# GTPase IMAP family member 3 (Gimap3), Mus musculus

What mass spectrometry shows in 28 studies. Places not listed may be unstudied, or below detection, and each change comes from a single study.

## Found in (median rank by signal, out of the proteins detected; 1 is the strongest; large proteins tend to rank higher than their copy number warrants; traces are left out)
induced regulatory T cells  rank 970 of 3800 (1 study)
natural killer cells  rank 1600 of 4600 (1 study)
CD4+ T cells  rank 2000 of 7100 (5 studies, 1500 to 2900)
naive CD4+ T cells  rank 1500 of 3800 (3 studies, 440 to 2000)
B cells  rank 2100 of 6000 (1 study)
naive CD8+ T cells  rank 1800 of 4300 (1 study)
Th17 cells  rank 2000 of 4600 (2 studies)
cytotoxic T cells  rank 2500 of 6300 (2 studies, 2200 to 2800)
Th2 cells  rank 2700 of 7100 (1 study)
CD8+ T cells  rank 2600 of 6600 (7 studies, 1600 to 2900)
activated splenocytes  rank 2400 of 5000 (1 study)
glomerulus  rank 2800 of 6300 (1 study)
T-cell blasts  rank 2500 of 4100 (1 study)
activated CD4+ T cells  rank 2900 of 4800 (1 study)
lymph node T cells  rank 4400 of 7000 (1 study)

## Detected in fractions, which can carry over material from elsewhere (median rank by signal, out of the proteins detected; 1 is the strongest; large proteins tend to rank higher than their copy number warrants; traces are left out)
T-cell blasts, T-cell immunological synaptosomes  rank 370 of 3300 (1 study)
T-cell blasts, exosomes  rank 710 of 3100 (1 study)

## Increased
rapamycin vs no rapamycin, both with anti-IgM + anti-CD40 + IL-4 — primary B cells from mouse lymph nodes, activated in culture — 2.6-fold (n=3)
LPS and IL-4 (24 h) vs naive — CD19+ B cells sorted from lymph nodes of adult C57BL/6 mice — 2-fold (n=3)
TLR9 ligand added vs none, in wild-type B cells stimulated with anti-IgM and anti-CD40 — splenic CD23+ B cells from mice, purified and stimulated in vitro — 2.3-fold (n=4)
TLR9 ligand added vs none, in Rock1 knockout B cells stimulated with anti-IgM and anti-CD40 — splenic CD23+ B cells from mice, purified and stimulated in vitro — 2.2-fold (n=4)
anti-CD40 + IL-4 (40 h) vs naive — B cells purified from lymph nodes of adult C57BL/6 mice — 2.1-fold (n=3)

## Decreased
FOXK1 overexpression vs empty vector, non-stimulated — primary CD4+ T cells from mice transduced with a Foxk1 vector vs primary CD4+ T cells from mice transduced with an empty vector — 1.5-fold (n=4)
CD3/CD28 stimulation for 48 h vs not stimulated, Foxk1 knockout — CD8+ T cells from wild-type mice — 1.9-fold (n=4)

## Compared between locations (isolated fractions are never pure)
TIS vs parental cell lysate — Mus musculus T-cell blasts — 56-fold higher (n=3)
exosomes vs parental cell lysate — Mus musculus T-cell blasts — 33-fold higher (n=3)
TIS vs parental cell lysate — Mus musculus T-cell blasts — 24-fold higher (n=3)
exosomes vs parental cell lysate — Mus musculus T-cell blasts — 7.2-fold higher (n=3)